**Os04g0545600 (Os04g0545600 protein), Oryza sativa [A0A0P0WCZ3]**

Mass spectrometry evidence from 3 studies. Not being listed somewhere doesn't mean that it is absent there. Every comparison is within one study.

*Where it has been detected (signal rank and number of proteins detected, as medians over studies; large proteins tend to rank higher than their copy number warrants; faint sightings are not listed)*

- shoot	rank 2100 of 4300 (1 study)
- shoot (Oryza sativa with Rhizoctonia solani)	rank 2100 of 4300 (1 study)
- leaf	rank 4200 of 7700 (2 studies, 4100 to 4300)